# Arabidopsis thaliana NCER2 – Neutral ceramidase 2

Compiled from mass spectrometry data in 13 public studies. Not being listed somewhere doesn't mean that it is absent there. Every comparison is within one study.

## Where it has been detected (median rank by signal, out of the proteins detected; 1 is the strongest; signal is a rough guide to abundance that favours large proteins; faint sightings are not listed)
* leaf epidermis (Arabidopsis thaliana with Fusarium graminearum); no. 1100 of 3600 (1 study)
* leaf epidermis; no. 1300 of 3700 (1 study)
* embryo; no. 1100 of 1900 (1 study)
* seed; no. 2500 of 7800 (1 study)
* cultured cells; no. 2300 of 3500 (1 study)
* root; no. 2800 of 4800 (1 study)
* whole plant; no. 2700 of 4300 (1 study)
* cell suspension culture; no. 3300 of 4800 (1 study)

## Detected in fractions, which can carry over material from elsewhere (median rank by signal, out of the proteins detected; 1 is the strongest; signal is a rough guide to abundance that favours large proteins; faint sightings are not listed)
* leaf, apoplastic fluid; no. 55 of 1300 (1 study)
* leaf, cell wall; no. 310 of 2300 (1 study)
* leaf apoplast, apoplastic fluid (Arabidopsis thaliana with Albugo candida); no. 320 of 2000 (1 study)
* leaf apoplast, apoplastic fluid; no. 270 of 1400 (2 studies, 79 to 470)
* leaf apoplast, apoplastic fluid (Arabidopsis thaliana with Albugo laibachii); no. 600 of 2000 (1 study)

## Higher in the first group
* phosphate vs phosphate-starved [Arabidopsis thaliana suspension cell cultures]: 2.6× (n=4)
* phosphate vs phosphite [Arabidopsis thaliana suspension cell cultures]: 2.3× (n=4)
* Cvi-0 vs Col-0, imbibed seeds, polysomal fraction [seeds of Arabidopsis thaliana accession Cvi-0 vs seeds of Arabidopsis thaliana accession Col-0]: 2.5× (n=3)
* light-grown vs dark-grown [Arabidopsis thaliana cell suspension cultures]: 2.5× (n=4)
* nitrogen starvation vs control with nitrogen, in atg5 knockout [Arabidopsis thaliana plants]: quantified only in atg5 N starvation (n=4)
* nitrogen starvation vs control with nitrogen, in atg7 knockout [Arabidopsis thaliana plants]: quantified only in atg7 N starvation (n=4)

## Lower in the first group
* proUBQ10::sfGFP-MfnG (OMY-producing) vs wild type [shoots of 14-day-old Arabidopsis thaliana seedlings grown on MS Gelzan plates]: 2× (n=3)